**Sodium/glutamate symporter (gltS), Acinetobacter baumannii**

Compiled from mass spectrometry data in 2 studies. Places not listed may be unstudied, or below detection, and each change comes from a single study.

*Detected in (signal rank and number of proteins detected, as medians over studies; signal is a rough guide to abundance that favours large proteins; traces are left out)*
cultured cells  rank 1400 of 2300 (1 study)

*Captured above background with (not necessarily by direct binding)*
Acinetobacter baumannii ATCC 17978 cultures, streptavidin pull-downs after photoaffinity labelling; 1x MIC photoaffinity probe with UV vs DMSO control without probe: 4.4× (n=4)
Acinetobacter baumannii ATCC 17978 cultures, streptavidin pull-downs after photoaffinity labelling; 1x MIC photoaffinity probe with UV vs the same probe without UV: 5× (n=4)